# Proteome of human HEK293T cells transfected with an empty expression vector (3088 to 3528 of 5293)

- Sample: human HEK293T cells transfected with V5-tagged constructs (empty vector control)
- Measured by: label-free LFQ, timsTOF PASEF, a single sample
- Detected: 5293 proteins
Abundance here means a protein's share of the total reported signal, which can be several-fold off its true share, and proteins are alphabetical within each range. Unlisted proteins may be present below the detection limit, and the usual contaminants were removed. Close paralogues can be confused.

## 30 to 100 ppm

| Symbol | Name |
| --- | --- |
| AAK1 | AP2-associated protein kinase 1 |
| ABAT | 4-aminobutyrate aminotransferase, mitochondrial |
| ABCB6 | ATP-binding cassette sub-family B member 6 |
| ABHD14B | Putative protein-lysine deacylase ABHD14B |
| ABT1 | Activator of basal transcription 1 |
| ACADS | Short-chain specific acyl-CoA dehydrogenase, mitochondrial |
| ACP1 | Low molecular weight phosphotyrosine protein phosphatase |
| ACSS3 | Acyl-CoA synthetase short-chain family member 3, mitochondrial |
| ACTR1B | Beta-centractin |
| ADA | Adenosine deaminase |
| AFG2A | ATPase family gene 2 protein homolog A |
| AGO2 | Protein argonaute-2 |
| AK6 | Adenylate kinase isoenzyme 6 |
| AKAP9 | A-kinase anchor protein 9 |
| ALDH9A1 | 4-trimethylaminobutyraldehyde dehydrogenase |
| ALG2 | Alpha-1,3/1,6-mannosyltransferase ALG2 |
| AMOTL1 | Angiomotin-like protein 1 |
| AMPD2 | AMP deaminase 2 |
| ANAPC5 | Anaphase-promoting complex subunit 5 |
| ANLN | Anillin |
| ANXA4 | Annexin A4 |
| AP2A1 | AP-2 complex subunit alpha-1 |
| AP3M1 | AP-3 complex subunit mu-1 |
| APOBEC3F/APOBEC3D | DNA dC->dU-editing enzyme APOBEC-3F |
| ARFGAP1 | ADP-ribosylation factor GTPase-activating protein 1 |
| ARFGEF2 | Brefeldin A-inhibited guanine nucleotide-exchange protein 2 |
| ARHGEF10 | Rho guanine nucleotide exchange factor 10 |
| ARHGEF12 | Rho guanine nucleotide exchange factor 12 |
| ARHGEF2 | Rho guanine nucleotide exchange factor 2 |
| ARID3B | AT-rich interactive domain-containing protein 3B |
| ARID4B | AT-rich interactive domain-containing protein 4B |
| ARIH2 | E3 ubiquitin-protein ligase ARIH2 |
| ARL15 | ADP-ribosylation factor-like protein 15 |
| ARRB2 | Beta-arrestin-2 |
| AS3MT | Arsenite methyltransferase |
| ASPM | Abnormal spindle-like microcephaly-associated protein |
| ATAD2 | ATPase family AAA domain-containing protein 2 |
| ATAD5 | ATPase family AAA domain-containing protein 5 |
| ATG16L1 | Autophagy-related protein 16-1 |
| ATL3 | Atlastin-3 |
| ATP5F1D | ATP synthase F(1) complex subunit delta, mitochondrial |
| ATP6V0A2 | V-type proton ATPase 116 kDa subunit a 2 |
| ATP6V1F | V-type proton ATPase subunit F |
| ATR | Serine/threonine-protein kinase ATR |
| B4GAT1 | Beta-1,4-glucuronyltransferase 1 |
| BACC1 | BPTF-associated chromatin complex component 1 |
| BAG3 | BAG family molecular chaperone regulator 3 |
| BAP1 | Ubiquitin carboxyl-terminal hydrolase BAP1 |
| BCOR | BCL-6 corepressor |
| BLM | RecQ-like DNA helicase BLM |
| BLVRA | Biliverdin reductase A |
| BPHL | Serine hydrolase BPHL |
| BRAP | BRCA1-associated protein |
| BRMS1L | Breast cancer metastasis-suppressor 1-like protein |
| C2CD5 | C2 domain-containing protein 5 |
| C5orf24 | UPF0461 protein C5orf24 |
| CA8 | Carbonic anhydrase-related protein |
| CABIN1 | Calcineurin-binding protein cabin-1 |
| CACTIN | Splicing factor Cactin |
| CALD1 | Caldesmon |
| CAMK2G | Calcium/calmodulin-dependent protein kinase type II subunit gamma |
| CAMSAP2 | Calmodulin-regulated spectrin-associated protein 2 |
| CAPN7 | Calpain-7 |
| CARD19 | Caspase recruitment domain-containing protein 19 |
| CCDC137 | Coiled-coil domain-containing protein 137 |
| CCDC50 | Coiled-coil domain-containing protein 50 |
| CD2AP | CD2-associated protein |
| CD46 | Membrane cofactor protein |
| CD81 | CD81 antigen |
| CDC23 | Cell division cycle protein 23 homolog |
| CDK13 | Cyclin-dependent kinase 13 |
| CDK6 | Cyclin-dependent kinase 6 |
| CDS2 | Phosphatidate cytidylyltransferase 2 |
| CENPE | Centromere-associated protein E |
| CEP135 | Centrosomal protein of 135 kDa |
| CEP250 | Centrosome-associated protein CEP250 |
| CEP43 | Centrosomal protein 43 |
| CEP97 | Centrosomal protein of 97 kDa |
| CHAC2 | Glutathione-specific gamma-glutamylcyclotransferase 2 |
| CHD1L | Chromodomain-helicase-DNA-binding protein 1-like |
| CHD7 | Chromodomain-helicase-DNA-binding protein 7 |
| CHMP6 | Charged multivesicular body protein 6 |
| CHN1 | N-chimaerin |
| CKAP2 | Cytoskeleton-associated protein 2 |
| CLGN | Calmegin |
| CLK3 | Dual specificity protein kinase CLK3 |
| CMBL | Carboxymethylenebutenolidase homolog |
| CNNM4 | Metal transporter CNNM4 |
| CNOT9 | CCR4-NOT transcription complex subunit 9 |
| COG2 | Conserved oligomeric Golgi complex subunit 2 |
| COG4 | Conserved oligomeric Golgi complex subunit 4 |
| COIL | Coilin |
| COMMD2 | COMM domain-containing protein 2 |
| COMMD4 | COMM domain-containing protein 4 |
| COMMD8 | COMM domain-containing protein 8 |
| COQ3 | Ubiquinone biosynthesis O-methyltransferase, mitochondrial |
| COQ6 | Ubiquinone biosynthesis monooxygenase COQ6, mitochondrial |
| CORO1B | Coronin-1B |
| CPNE2 | Copine-2 |
| CRABP2 | Cellular retinoic acid-binding protein 2 |
| CRADD | Death domain-containing protein CRADD |
| CREBBP | CREB-binding protein |
| DACH1 | Dachshund homolog 1 |
| DCAKD | Dephospho-CoA kinase domain-containing protein |
| DCTN4 | Dynactin subunit 4 |
| DDX49 | Probable ATP-dependent RNA helicase DDX49 |
| DECR1 | 2,4-dienoyl-CoA reductase [(3E)-enoyl-CoA-producing], mitochondrial |
| DGKE | Diacylglycerol kinase epsilon |
| DHX33 | ATP-dependent RNA helicase DHX33 |
| DHX34 | Probable ATP-dependent RNA helicase DHX34 |
| DMAC2 | Distal membrane-arm assembly complex protein 2 |
| DMAP1 | DNA methyltransferase 1-associated protein 1 |
| DNM1 | Dynamin-1 |
| DOCK11 | Dedicator of cytokinesis protein 11 |
| DPF2 | Zinc finger protein ubi-d4 |
| DPH2 | 2-(3-amino-3-carboxypropyl)histidine synthase subunit 2 |
| DTNBP1 | Dysbindin |
| DUS2 | tRNA-dihydrouridine(20) synthase [NAD(P)+]-like |
| E4F1 | Transcription factor E4F1 |
| ECE1 | Endothelin-converting enzyme 1 |
| ECSIT | Evolutionarily conserved signaling intermediate in Toll pathway, mitochondrial |
| ECT2 | Protein ECT2 |
| EFL1 | Elongation factor-like GTPase 1 |
| EIF2AK2 | Interferon-induced, double-stranded RNA-activated protein kinase |
| EIF4ENIF1 | Eukaryotic translation initiation factor 4E transporter |
| EIPR1 | EARP and GARP complex-interacting protein 1 |
| ELL | RNA polymerase II elongation factor ELL |
| EMC2 | ER membrane protein complex subunit 2 |
| EP300 | Histone acetyltransferase p300 |
| EP400 | E1A-binding protein p400 |
| EPPK1 | Epiplakin |
| ERCC1 | DNA excision repair protein ERCC-1 |
| ERMP1 | Endoplasmic reticulum metallopeptidase 1 |
| EXOC3 | Exocyst complex component 3 |
| EXOSC3 | Exosome complex component RRP40 |
| F8A1 | 40-kDa huntingtin-associated protein |
| FAHD1 | Oxaloacetate tautomerase FAHD1, mitochondrial |
| FAM169A | Soluble lamin-associated protein of 75 kDa |
| FAM20B | Glycosaminoglycan xylosylkinase |
| FIS1 | Mitochondrial fission 1 protein |
| FKBP15 | FK506-binding protein 15 |
| FKBP2 | Peptidyl-prolyl cis-trans isomerase FKBP2 |
| FKBP7 | Peptidyl-prolyl cis-trans isomerase FKBP7 |
| FLNC | Filamin-C |
| FN3KRP | Ketosamine-3-kinase |
| FNTA | Protein farnesyltransferase/geranylgeranyltransferase type-1 subunit alpha |
| FPGT | Fucose-1-phosphate guanylyltransferase |
| FRG1 | Protein FRG1 |
| FSD1 | Fibronectin type III and SPRY domain-containing protein 1 |
| FUCA1 | Tissue alpha-L-fucosidase |
| FUT8 | Alpha-(1,6)-fucosyltransferase |
| GABARAPL2/GABARAP/GABARAPL1 | Gamma-aminobutyric acid receptor-associated protein-like 2 |
| GATAD2B | Transcriptional repressor p66-beta |
| GATC | Glutamyl-tRNA(Gln) amidotransferase subunit C, mitochondrial |
| GCC2 | GRIP and coiled-coil domain-containing protein 2 |
| GDE1 | Glycerophosphodiester phosphodiesterase 1 |
| GET4 | Golgi to ER traffic protein 4 homolog |
| GFM2 | Ribosome-releasing factor 2, mitochondrial |
| GMDS | GDP-mannose 4,6 dehydratase |
| GNAI1 | Guanine nucleotide-binding protein G(i) subunit alpha-1 |
| GNPAT | Dihydroxyacetone phosphate acyltransferase |
| GOLGA5 | Golgin subfamily A member 5 |
| GPATCH4 | G patch domain-containing protein 4 |
| GPR50 | Melatonin-related receptor |
| GSN | Gelsolin |
| GSTCD | Glutathione S-transferase C-terminal domain-containing protein |
| GTF2E1 | General transcription factor IIE subunit 1 |
| GTF3C3 | General transcription factor 3C polypeptide 3 |
| GUF1 | Translation factor GUF1, mitochondrial |
| GUK1 | Guanylate kinase |
| HDAC6 | Protein deacetylase HDAC6 |
| HDDC3 | Guanosine-3',5'-bis(diphosphate) 3'-pyrophosphohydrolase MESH1 |
| HINT3 | Adenosine 5'-monophosphoramidase HINT3 |
| HIRA | Protein HIRA |
| HOMER1 | Homer protein homolog 1 |
| HOXA5 | Homeobox protein Hox-A5 |
| HSF1 | Heat shock factor protein 1 |
| HSPA13 | Heat shock 70 kDa protein 13 |
| IFT27 | Intraflagellar transport protein 27 homolog |
| IGBP1 | Immunoglobulin-binding protein 1 |
| IKBIP | Inhibitor of nuclear factor kappa-B kinase-interacting protein |
| INF2 | Inverted formin-2 |
| INTS2 | Integrator complex subunit 2 |
| INTS5 | Integrator complex subunit 5 |
| IQGAP2 | Ras GTPase-activating-like protein IQGAP2 |
| IRAK1 | Interleukin-1 receptor-associated kinase 1 |
| ISCU | Iron-sulfur cluster assembly enzyme ISCU |
| ISG20L2 | Interferon-stimulated 20 kDa exonuclease-like 2 |
| JMJD6 | Bifunctional arginine demethylase and lysyl-hydroxylase JMJD6 |
| KAT8 | Histone acetyltransferase KAT8 |
| KHDRBS3 | KH domain-containing, RNA-binding, signal transduction-associated protein 3 |
| KIF3B | Kinesin-like protein KIF3B |
| KRI1 | Protein KRI1 homolog |
| KRT18 | Keratin, type I cytoskeletal 18 |
| L1RE1 | LINE-1 retrotransposable element ORF1 protein |
| LACTB | Serine beta-lactamase-like protein LACTB, mitochondrial |
| LANCL1 | Glutathione S-transferase LANCL1 |
| LANCL2 | LanC-like protein 2 |
| LGALSL | Galectin-related protein |
| LLGL1 | Lethal(2) giant larvae protein homolog 1 |
| LRRFIP1 | Leucine-rich repeat flightless-interacting protein 1 |
| LRRFIP2 | Leucine-rich repeat flightless-interacting protein 2 |
| LSS | Lanosterol synthase |
| LZIC | Protein LZIC |
| MACROD1 | ADP-ribose glycohydrolase MACROD1 |
| MAP2K3 | Dual specificity mitogen-activated protein kinase kinase 3 |
| MARCHF5 | E3 ubiquitin-protein ligase MARCHF5 |
| MCM3AP | Germinal-center associated nuclear protein |
| MED15 | Mediator of RNA polymerase II transcription subunit 15 |
| MED23 | Mediator of RNA polymerase II transcription subunit 23 |
| MED25/PTOV1 | Mediator of RNA polymerase II transcription subunit 25 |
| MED29 | Mediator of RNA polymerase II transcription subunit 29 |
| METTL15 | 12S rRNA N(4)-cytidine methyltransferase METTL15 |
| METTL3 | N(6)-adenosine-methyltransferase catalytic subunit METTL3 |
| MIA2 | Melanoma inhibitory activity protein 2 |
| MIOS | GATOR2 complex protein MIOS |
| MKLN1 | Muskelin |
| MLF2 | Myeloid leukemia factor 2 |
| MNAT1 | CDK-activating kinase assembly factor MAT1 |
| MOCS1 | Molybdenum cofactor biosynthesis protein 1 |
| MPP7 | MAGUK p55 subfamily member 7 |
| MRPL23 | Large ribosomal subunit protein uL23m |
| MRPL41 | Large ribosomal subunit protein mL41 |
| MRPS18A | Large ribosomal subunit protein mL66 |
| MRPS26 | Small ribosomal subunit protein mS26 |
| MRTFA | Myocardin-related transcription factor A |
| MTCH1 | Mitochondrial carrier homolog 1 |
| MTERF3 | Transcription termination factor 3, mitochondrial |
| MTHFS | 5-formyltetrahydrofolate cyclo-ligase |
| MTR | Methionine synthase |
| MYEF2 | Myelin expression factor 2 |
| MYL6B | Myosin light chain 6B |
| MYO1D | Unconventional myosin-Id |
| MYO1E | Unconventional myosin-Ie |
| NAA35 | N-alpha-acetyltransferase 35, NatC auxiliary subunit |
| NARS2 | Asparaginyl-tRNA synthetase |
| NCAPD3 | Condensin-2 complex subunit D3 |
| NCAPG2 | Condensin-2 complex subunit G2 |
| NCK1 | SH2/SH3 adapter protein NCK1 |
| NCOA2 | Nuclear receptor coactivator 2 |
| NCSTN | Nicastrin |
| NDRG2 | Protein NDRG2 |
| NDUFA4 | Cytochrome c oxidase subunit NDUFA4 |
| NDUFAF5 | Arginine-hydroxylase NDUFAF5, mitochondrial |
| NECTIN2 | Nectin-2 |
| NEK9 | Serine/threonine-protein kinase Nek9 |
| NEPRO | Nucleolus and neural progenitor protein |
| NF1 | Neurofibromin |
| NFKB1 | Nuclear factor NF-kappa-B p105 subunit |
| NHERF1 | Na(+)/H(+) exchange regulatory cofactor NHE-RF1 |
| NME7 | Nucleoside diphosphate kinase homolog 7 |
| NPC2 | NPC intracellular cholesterol transporter 2 |
| NSUN4 | 5-cytosine rRNA methyltransferase NSUN4 |
| NTMT1 | N-terminal Xaa-Pro-Lys N-methyltransferase 1 |
| NUDT16 | U8 snoRNA-decapping enzyme |
| NUDT19 | Acyl-coenzyme A diphosphatase NUDT19 |
| NUMB | Protein numb homolog |
| ORMDL1 | ORM1-like protein 1 |
| OSBPL9 | Oxysterol-binding protein-related protein 9 |
| OSGEP | tRNA N6-adenosine threonylcarbamoyltransferase |
| OTUD7B | OTU domain-containing protein 7B |
| OXCT1 | Succinyl-CoA:3-ketoacid coenzyme A transferase 1, mitochondrial |
| PAK1IP1 | p21-activated protein kinase-interacting protein 1 |
| PAK4 | Serine/threonine-protein kinase PAK 4 |
| PANX1 | Pannexin-1 |
| PARN | Poly(A)-specific ribonuclease PARN |
| PARVB | Beta-parvin |
| PCGF6 | Polycomb group RING finger protein 6 |
| PDCD10 | Programmed cell death protein 10 |
| PDIA5 | Protein disulfide-isomerase A5 |
| PDP1 | [Pyruvate dehydrogenase [acetyl-transferring]]-phosphatase 1, mitochondrial |
| PECR | Peroxisomal trans-2-enoyl-CoA reductase |
| PELO | Protein pelota homolog |
| PHKA1 | Phosphorylase b kinase regulatory subunit alpha, skeletal muscle isoform |
| PHKG2 | Phosphorylase b kinase gamma catalytic chain, liver/testis isoform |
| PI4KA | Phosphatidylinositol 4-kinase alpha |
| PIGK | GPI-anchor transamidase |
| PISD | Phosphatidylserine decarboxylase proenzyme, mitochondrial |
| PLXNB2 | Plexin-B2 |
| POFUT2 | GDP-fucose protein O-fucosyltransferase 2 |
| POLR2G | DNA-directed RNA polymerase II subunit RPB7 |
| POLR2I | DNA-directed RNA polymerase II subunit RPB9 |
| POLR3G | DNA-directed RNA polymerase III subunit RPC7 |
| PPHLN1 | Periphilin-1 |
| PPM1B | Protein phosphatase 1B |
| PPOX | Protoporphyrinogen oxidase |
| PPP2R5C | Serine/threonine-protein phosphatase 2A 56 kDa regulatory subunit gamma isoform |
| PPP3R1 | Calcineurin subunit B type 1 |
| PPP4R1 | Serine/threonine-protein phosphatase 4 regulatory subunit 1 |
| PPP4R3A | Serine/threonine-protein phosphatase 4 regulatory subunit 3A |
| PPP6R2 | Serine/threonine-protein phosphatase 6 regulatory subunit 2 |
| PRKAA1 | 5'-AMP-activated protein kinase catalytic subunit alpha-1 |
| PRPS2 | Ribose-phosphate pyrophosphokinase 2 |
| PRPSAP1 | Phosphoribosyl pyrophosphate synthase-associated protein 1 |
| PRUNE1 | Exopolyphosphatase PRUNE1 |
| PSMG1 | Proteasome assembly chaperone 1 |
| PSPH | Phosphoserine phosphatase |
| PTGFRN | Prostaglandin F2 receptor negative regulator |
| PVR | Poliovirus receptor |
| PXK | PX domain-containing protein kinase-like protein |
| RAB11FIP1 | Rab11 family-interacting protein 1 |
| RABGGTA | Geranylgeranyl transferase type-2 subunit alpha |
| RAF1 | RAF proto-oncogene serine/threonine-protein kinase |
| RAI1 | Retinoic acid-induced protein 1 |
| RAI14 | Ankycorbin |
| RALBP1 | RalA-binding protein 1 |
| RALGAPA1 | Ral GTPase-activating protein subunit alpha-1 |
| RANBP9 | Ran-binding protein 9 |
| RAP2A | Ras-related protein Rap-2a |
| RBBP5 | Retinoblastoma-binding protein 5 |
| RBM42 | RNA-binding protein 42 |
| RBM6 | RNA-binding protein 6 |
| RDH13 | Retinol dehydrogenase 13 |
| REPIN1 | DNA-binding protein REPIN1 |
| RHOT1 | Mitochondrial Rho GTPase 1 |
| RLF | Zinc finger protein Rlf |
| RNF14 | E3 ubiquitin-protein ligase RNF14 |
| ROCK2 | Rho-associated protein kinase 2 |
| RSBN1 | Lysine-specific demethylase 9 |
| SAMD4B | Protein Smaug homolog 2 |
| SATB2 | DNA-binding protein SATB2 |
| SBF1 | Myotubularin-related protein 5 |
| SCFD2 | Sec1 family domain-containing protein 2 |
| SCLY | Selenocysteine lyase |
| SCRN3 | Secernin-3 |
| SDF2 | Stromal cell-derived factor 2 |
| SDHAF4 | Succinate dehydrogenase assembly factor 4, mitochondrial |
| SEC22B | Vesicle-trafficking protein SEC22b |
| SEC24A | Protein transport protein Sec24A |
| SENP1 | Sentrin-specific protease 1 |
| SERPINB1 | Leukocyte elastase inhibitor |
| SETD2 | Histone-lysine N-methyltransferase SETD2 |
| SETD3 | Actin-histidine N-methyltransferase |
| SETDB1 | Histone-lysine N-methyltransferase SETDB1 |
| SHOC2 | Leucine-rich repeat protein SHOC-2 |
| SHTN1 | Shootin-1 |
| SIRT6 | NAD-dependent protein deacylase sirtuin-6 |
| SIX4 | Homeobox protein SIX4 |
| SLC12A9 | Solute carrier family 12 member 9 |
| SLC25A22 | Mitochondrial glutamate carrier 1 |
| SLC30A9 | Proton-coupled zinc antiporter SLC30A9, mitochondrial |
| SLC33A1 | Acetyl-coenzyme A transporter 1 |
| SLC44A1 | Choline transporter-like protein 1 |
| SLC6A15 | Sodium-dependent neutral amino acid transporter B(0)AT2 |
| SLU7 | Pre-mRNA-splicing factor SLU7 |
| SMARCA2 | SWI/SNF-related matrix-associated actin-dependent regulator of chromatin subfamily A member 2 |
| SMARCAD1 | SWI/SNF-related matrix-associated actin-dependent regulator of chromatin subfamily A containing DEAD/H box 1 |
| SMARCB1 | SWI/SNF-related matrix-associated actin-dependent regulator of chromatin subfamily B member 1 |
| SMARCC2 | SWI/SNF complex subunit SMARCC2 |
| SMC6 | Structural maintenance of chromosomes protein 6 |
| SMPDL3B | Acid sphingomyelinase-like phosphodiesterase 3b |
| SNUPN | Snurportin-1 |
| SPECC1L | Cytospin-A |
| SPIN1 | Spindlin-1 |
| SPTLC2 | Serine palmitoyltransferase 2 |
| SREK1IP1 | Protein SREK1IP1 |
| STAG1 | Cohesin subunit SA-1 |
| STAT3 | Signal transducer and activator of transcription 3 |
| STK10 | Serine/threonine-protein kinase 10 |
| STXBP2 | Syntaxin-binding protein 2 |
| SUDS3 | Sin3 histone deacetylase corepressor complex component SDS3 |
| SYBU | Syntabulin |
| TAF5L | TAF5-like RNA polymerase II p300/CBP-associated factor-associated factor 65 kDa subunit 5L |
| TAF6L | TAF6-like RNA polymerase II p300/CBP-associated factor-associated factor 65 kDa subunit 6L |
| TAOK1 | Serine/threonine-protein kinase TAO1 |
| TARBP2 | RISC-loading complex subunit TARBP2 |
| TDRD3 | Tudor domain-containing protein 3 |
| TDRKH | Tudor and KH domain-containing protein |
| TELO2 | Telomere length regulation protein TEL2 homolog |
| TFB1M | Dimethyladenosine transferase 1, mitochondrial |
| THADA | tRNA (32-2'-O)-methyltransferase regulator THADA |
| THTPA | Thiamine-triphosphatase |
| THUMPD3 | tRNA (guanine(6)-N(2))-methyltransferase THUMP3 |
| TIA1 | Cytotoxic granule associated RNA binding protein TIA1 |
| TIGAR | Fructose-2,6-bisphosphatase TIGAR |
| TJP2 | Tight junction protein 2 |
| TM9SF1 | Transmembrane 9 superfamily member 1 |
| TM9SF4 | Transmembrane 9 superfamily member 4 |
| TMEM209 | Transmembrane protein 209 |
| TMEM214 | Transmembrane protein 214 |
| TMEM256 | Transmembrane protein 256 |
| TMEM87A | Transmembrane protein 87A |
| TNRC6B | Trinucleotide repeat-containing gene 6B protein |
| TOP3B | DNA topoisomerase 3-beta-1 |
| TOPBP1 | DNA topoisomerase 2-binding protein 1 |
| TOR1B | Torsin-1B |
| TPD52L1 | Tumor protein D53 |
| TRAPPC11 | Trafficking protein particle complex subunit 11 |
| TRIM33 | E3 ubiquitin-protein ligase TRIM33 |
| TRIP11 | Thyroid receptor-interacting protein 11 |
| TRMT61A | tRNA (adenine(58)-N(1))-methyltransferase catalytic subunit TRMT61A |
| TRRAP | Transformation/transcription domain-associated protein |
| TTC33 | Tetratricopeptide repeat protein 33 |
| TUBB3 | Tubulin beta-3 chain |
| TUBE1 | Tubulin epsilon chain |
| TUT1 | Speckle targeted PIP5K1A-regulated poly(A) polymerase |
| UBE2G2 | Ubiquitin-conjugating enzyme E2 G2 |
| UBE2J1 | Ubiquitin-conjugating enzyme E2 J1 |
| UBE2S | Ubiquitin-conjugating enzyme E2 S |
| UBE3A | Ubiquitin-protein ligase E3A |
| UBE4B | Ubiquitin conjugation factor E4 B |
| UNC119B | Protein unc-119 homolog B |
| UNK | RING finger protein unkempt homolog |
| USP13 | Ubiquitin carboxyl-terminal hydrolase 13 |
| UTP25 | U3 small nucleolar RNA-associated protein 25 homolog |
| VPS11 | Vacuolar protein sorting-associated protein 11 homolog |
| VPS16 | Vacuolar protein sorting-associated protein 16 homolog |
| VPS18 | Vacuolar protein sorting-associated protein 18 homolog |
| VPS33A | Vacuolar protein sorting-associated protein 33A |
| VPS33B | Vacuolar protein sorting-associated protein 33B |
| VPS35L | VPS35 endosomal protein-sorting factor-like |
| VTI1B | Vesicle transport through interaction with t-SNAREs homolog 1B |
| VWA8 | von Willebrand factor A domain-containing protein 8 |
| WAPL | Wings apart-like protein homolog |
| WASF1 | Actin-binding protein WASF1 |
| WASHC5 | WASH complex subunit 5 |
| WDCP | WD repeat and coiled-coil-containing protein |
| WDR4 | tRNA (guanine-N(7)-)-methyltransferase non-catalytic subunit WDR4 |
| WDR48 | WD repeat-containing protein 48 |
| WDR6 | tRNA (34-2'-O)-methyltransferase regulator WDR6 |
| WRAP53 | Telomerase Cajal body protein 1 |
| WTAP | Pre-mRNA-splicing regulator WTAP |
| XPA | DNA repair protein complementing XP-A cells |
| XPC | DNA repair protein complementing XP-C cells |
| XPO4 | Exportin-4 |
| XPO6 | Exportin-6 |
| XRN1 | 5'-3' exoribonuclease 1 |
| ZC3H6 | Zinc finger CCCH domain-containing protein 6 |
| ZFYVE16 | Zinc finger FYVE domain-containing protein 16 |
| ZHX2 | Zinc fingers and homeoboxes protein 2 |
| ZMAT2 | Zinc finger matrin-type protein 2 |
| ZMYM4 | Zinc finger MYM-type protein 4 |
| ZMYND8 | MYND-type zinc finger-containing chromatin reader ZMYND8 |
| ZNF22 | Zinc finger protein 22 |
| ZNF318 | Zinc finger protein 318 |
| ZNF362 | Zinc finger protein 362 |
| ZNF512B | Zinc finger protein 512B |
| ZNF574 | Zinc finger protein 574 |
| ZNF668 | Zinc finger protein 668 |
| ZNF830 | Zinc finger protein 830 |
| ZZZ3 | ZZ-type zinc finger-containing protein 3 |